## Mus musculus Thada – tRNA (32-2'-O)-methyltransferase regulator THADA

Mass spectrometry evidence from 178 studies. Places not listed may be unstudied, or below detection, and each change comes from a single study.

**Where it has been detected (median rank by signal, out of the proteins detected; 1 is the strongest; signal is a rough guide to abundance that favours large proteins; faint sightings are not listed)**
spinal cord macrophages | #740 of 8400 (1 study)
ML-1 cells | #810 of 7000 (1 study)
embryo head | #1100 of 7400 (1 study)
primary neurons | #1300 of 9200 (1 study)
blood myeloid cells | #1100 of 6000 (1 study)
B16-F10 cells | #1400 of 7400 (1 study)
somites | #1600 of 7500 (1 study)
muscle stem cells | #1500 of 6900 (1 study)
anterior presomitic mesoderm | #1700 of 7500 (1 study)
cortical GFP-negative cells | #1200 of 3200 (1 study)
activated CD4+ T cells | #1500 of 4600 (2 studies, 1200 to 1700)
posterior presomitic mesoderm | #2000 of 7400 (1 study)
activated splenocytes | #1700 of 5000 (1 study)
gastruloids | #1700 of 5000 (1 study)
MH22a cells | #1900 of 6300 (1 study)
LM3 cells | #1900 of 5800 (1 study)
embryo | #1900 of 5700 (1 study)
testis | #2100 of 7200 (5 studies, 470 to 4000)
activated B cells | #2200 of 7800 (2 studies, 2100 to 2400)
Th2 cells | #2200 of 7200 (2 studies, 1800 to 2500)
spermatocytes | #2200 of 7000 (1 study)
B cells | #2300 of 7000 (2 studies, 510 to 4000)
blood progenitor cells | #2500 of 8300 (1 study)
Hepa 1-6 cells | #2500 of 7800 (1 study)
N9 microglia | #2200 of 6300 (1 study)
lymph node T cells | #2400 of 7000 (1 study)
immortalized macrophages | #2000 of 4900 (1 study)
3T3-L1 adipocytes | #1500 of 3000 (1 study)
head | #2200 of 5800 (1 study)
cytotoxic T cells | #2400 of 6600 (5 studies, 2000 to 3400)
Paneth cells | #2000 of 4600 (1 study)
primary myoblasts | #2300 of 6000 (1 study)
Th17 cells | #2300 of 6000 (1 study)
C2C12 cells | #2300 of 6100 (2 studies, 2300 to 2400)
Paneth cells (Mus musculus with Salmonella enterica) | #2100 of 4600 (1 study)
Ba/F3 cells | #2300 of 5300 (2 studies, 2200 to 2300)
AML cells | #2400 of 5600 (1 study)
immortalized bone marrow-derived macrophages | #2400 of 5400 (2 studies, 1200 to 3600)
LLC cells | #2500 of 5500 (1 study)
T cells | #2900 of 6800 (2 studies, 2800 to 3000)
embryonic stem cells | #2500 of 5200 (19 studies, middle half 1800 to 3000)
Hoxb8 progenitor cells | #2500 of 4800 (1 study)
cortex | #2900 of 6700 (1 study)
podocytes | #3100 of 7400 (1 study)
pancreatic islets | #3400 of 8400 (3 studies, 3300 to 4400)
embryonic fibroblasts | #3000 of 6600 (16 studies, middle half 1900 to 3600)
spermatogonia | #2900 of 5900 (2 studies, 2600 to 3200)
pancreatic epithelial cells | #2800 of 5400 (1 study)
jejunum | #3200 of 6700 (2 studies, 740 to 5600)
iKras PDAC cells | #2800 of 5100 (1 study)
spleen | #3300 of 7000 (6 studies, 890 to 4700)
IMG microglial cells | #3400 of 7700 (2 studies, 3000 to 3900)
lung | #3400 of 7400 (6 studies, 1800 to 6100)
cortical astrocytes | #3200 of 6500 (1 study)
fibroblasts | #3100 of 6400 (2 studies, 2400 to 3900)
neocortex | #2800 of 5100 (1 study)
retina | #3400 of 7300 (1 study)
spinal cord neural stem cells | #2900 of 5400 (1 study)
pluripotent stem cells | #3300 of 7000 (1 study)
E0771 cells | #3100 of 6000 (1 study)
pancreas | #2900 of 5300 (2 studies, 810 to 5100)
bEnd.3 cells | #3000 of 5300 (2 studies, 2700 to 3200)
RAW264.7 cells | #3100 of 5700 (2 studies, 2600 to 3600)
colon epithelial cells | #3200 of 6200 (2 studies, 2000 to 4500)
pancreatic cancer cells | #3500 of 7100 (1 study)
CD4+ T cells | #3500 of 7100 (5 studies, 3200 to 4700)
CD8+ T cells | #3400 of 6700 (9 studies, middle half 1300 to 3900)
BMA3.1A7 cells | #3100 of 5500 (1 study)
bone marrow-derived macrophages | #3700 of 7800 (3 studies, 3700 to 4200)
CLU177 cells | #2800 of 4100 (1 study)
cortical neurons | #4100 of 8600 (1 study)
MutuDC cells | #3600 of 6400 (1 study)
skin fibroblasts | #3300 of 5400 (1 study)
NIH-3T3 cells | #3700 of 6800 (3 studies, 2900 to 4000)
glomeruli | #4500 of 9700 (1 study)
thymus | #4000 of 7900 (2 studies, 3900 to 4200)
CGR8 cells | #3600 of 6000 (1 study)
spinal cord stem cell cultures | #3400 of 4900 (1 study)
mIMCD3 cells | #3600 of 5400 (1 study)
bone marrow inflammatory monocytes | #4000 of 6700 (1 study)
BV-2 cells | #4100 of 7100 (2 studies, 3400 to 4800)
round spermatids | #4100 of 7000 (1 study)
liver | #4400 of 7800 (9 studies, middle half 3600 to 5100)
ovary | #4400 of 7900 (1 study)
hematopoietic progenitor cells | #4100 of 6600 (1 study)
lung fibroblasts | #4300 of 7100 (1 study)
NSC-34 cells | #4100 of 6300 (1 study)
tenocytes | #4200 of 6200 (1 study)
colon | #4900 of 8200 (4 studies, 2400 to 5700)
bone marrow | #4800 of 7600 (2 studies, 4100 to 5500)
subcutaneous adipose tissue | #5200 of 8700 (1 study)
paw skin | #4700 of 6900 (2 studies, 4300 to 5100)
visceral adipose tissue | #5300 of 8700 (1 study)
hippocampal neurons | #5300 of 8000 (1 study)

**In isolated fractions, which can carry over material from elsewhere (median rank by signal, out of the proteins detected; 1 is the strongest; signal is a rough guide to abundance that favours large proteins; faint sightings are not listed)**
bone marrow, cytoplasm | #1100 of 8000 (1 study)
embryonic stem cells, nucleus | #970 of 4200 (1 study)
C2C12 cells, cytoplasm | #1800 of 6900 (1 study)

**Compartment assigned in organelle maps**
cytosol | E14TG2a cells

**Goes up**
primary B cells from mouse lymph nodes, activated in culture; LPS + IL-4 stimulation vs naive: 10-fold (n=3)
primary B cells from mouse lymph nodes; activated vs naive: 3.1-fold (n=3)
CD19+ B cells sorted from lymph nodes of adult C57BL/6 mice; LPS and IL-4 (24 h) vs naive: 2.4-fold (n=3)
splenic CD23+ B cells from mice, purified and stimulated in vitro; TLR9 ligand added vs none, in wild-type B cells stimulated with anti-IgM and anti-CD40: 1.4-fold (n=4)
splenic CD23+ B cells from mice, purified and stimulated in vitro; TLR9 ligand added vs none, in Rock1 knockout B cells stimulated with anti-IgM and anti-CD40: 1.4-fold (n=4)
B cells purified from lymph nodes of adult C57BL/6 mice; anti-CD40 (40 h) vs naive: 1.5-fold (n=3)
B cells purified from lymph nodes of adult C57BL/6 mice; anti-CD40 + IL-4 (40 h) vs naive: 2.7-fold (n=3)
B cells purified from lymph nodes of adult C57BL/6 mice; anti-IgM (40 h) vs naive: 3.7-fold (n=3)
B cells purified from lymph nodes of adult C57BL/6 mice; anti-IgM + anti-CD40 (40 h) vs naive: 4.5-fold (n=3); this study has 2 more such comparisons
primary CD4+ T cells from mice transduced with an empty vector; CD3/CD28 activation for 48 h vs non-stimulated, empty vector: 1.6-fold (n=4)
CD8+ T cells from wild-type mice; CD3/CD28 stimulation for 48 h vs not stimulated, Foxk1 knockout: 3.3-fold (n=4)
mouse embryonic fibroblasts and early iPSC colonies during reprogramming with Yamanaka factors; day 3 vs day 0 of reprogramming, CYLD-deficient: 3.2-fold (n=3)
mouse embryonic stem cells (E14TG2a) differentiated towards epiblast-like cells; 48 h of epiblast-like cell induction vs untreated: 1.7-fold (n=4)
mouse embryonic stem cells (E14TG2a) differentiated towards epiblast-like cells; 72 h of epiblast-like cell induction vs untreated: 1.8-fold (n=4)
naive CD4+ T cells purified from spleens of mice; 24 h activation with anti-CD3/CD28 vs resting, young mice: 2.2-fold (n=3)
sorted male germ cells from mouse testis; round spermatids vs late diplotene spermatocytes: 2-fold (n=3)

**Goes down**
splenic follicular B cells from mice, sorted and activated in culture with anti-IgM and IL-4 for 24 h; Myc knockout vs control: 1.7-fold (n=3)
mouse C3H10T1/2 cells; Acly shRNA knockdown vs control: 1.8-fold (n=3)
cultured mouse cells with mutant ZNG1 vs cultured mouse cells with wild-type ZNG1; ZNG1 mutant vs wild type, both with Beng50: 1.9-fold (n=4)
mouse embryonic fibroblasts and early iPSC colonies during reprogramming with Yamanaka factors; CYLD-deficient vs wild-type, day 3 of reprogramming: 1.6-fold (n=3)
mouse Hepa1-6 hepatoma cells; 6-AN/Cys@ZIF-8 (24 h) vs untreated: 2.1-fold (n=4)
neutrophils differentiated from mouse Hoxb8 cells for 4 days vs mouse Hoxb8 cell-derived progenitors, before differentiation; day 4 neutrophils vs day 0 progenitors, control cells: 2.1-fold (n=3)
immortalized bone-marrow-derived macrophages from mice; Pam3CSK4 priming then transfected Kdo2-lipid A vs untreated: 1.6-fold (n=3)
liver of male C57BL/6 mice; NPLC0393 vs no NPLC0393, both with CCl4: 1.5-fold (n=3)
cultured primary mouse mast cells; IgE and IL-4 vs untreated: 2.1-fold (n=4)
sorted male germ cells from mouse testis; early diplotene vs late pachytene spermatocytes: 1.9-fold (n=3)

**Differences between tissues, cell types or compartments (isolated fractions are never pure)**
Mus musculus; liver vs brain: 1.5-fold higher (n=2)

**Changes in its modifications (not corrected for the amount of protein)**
S1006 phosphorylation (A8C756): quiescent primary lung fibroblasts from mice, grown to confluence in culture; 450 mOsm/l medium vs 350 mOsm/l control, both at 37 °C: 1.5-fold lower (n=2)
Y994 phosphotyrosine (A8C756): mouse NMuMG mammary epithelial cells stably expressing the indicated construct; Fgfr2 lacking exon 18 vs full-length Fgfr2: 2-fold higher (n=3)